Os09g0548300 – Protein DETOXIFICATION in Oryza sativa

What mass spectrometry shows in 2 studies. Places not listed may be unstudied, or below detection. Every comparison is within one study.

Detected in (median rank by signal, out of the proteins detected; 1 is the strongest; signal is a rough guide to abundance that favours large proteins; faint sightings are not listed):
seed [#1700 of 6000 (1 study)]
leaf [#4700 of 7700 (2 studies, 4000 to 5300)]

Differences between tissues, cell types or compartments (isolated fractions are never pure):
Oryza sativa | seed vs leaf | 4.9-fold higher (n=3)